## ENSRNOG00000068649 (Ig-like domain-containing protein) in Rattus norvegicus [D3ZHM9]

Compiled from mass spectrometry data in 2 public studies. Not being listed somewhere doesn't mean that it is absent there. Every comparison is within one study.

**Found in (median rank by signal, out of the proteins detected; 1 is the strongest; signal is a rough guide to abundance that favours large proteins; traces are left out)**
• bronchoalveolar lavage fluid: no. 370 of 1100 (1 study)
• lung: no. 1300 of 5100 (1 study)
• kidney: no. 1700 of 5100 (1 study)
• skeletal muscle: no. 2100 of 3400 (1 study)

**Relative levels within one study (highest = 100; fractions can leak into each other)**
• lung 100, kidney 77, skeletal muscle 42